Title: Bos taurus Protein O-glucosyltransferase 3 (POGLUT3)

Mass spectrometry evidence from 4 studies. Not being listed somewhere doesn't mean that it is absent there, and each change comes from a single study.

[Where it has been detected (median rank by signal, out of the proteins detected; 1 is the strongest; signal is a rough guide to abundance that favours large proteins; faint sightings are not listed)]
kidney	no. 2300 of 5200 (1 study)
submandibular gland	no. 2100 of 3100 (1 study)
arcuate nucleus	no. 2600 of 4300 (1 study)
myoblasts	no. 3000 of 4800 (1 study)

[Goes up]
conventional differentiation medium vs undifferentiated myoblasts in myoblast medium, in primary bovine myoblast lines derived from skeletal muscle and expanded in culture: 2.5-fold (n=2)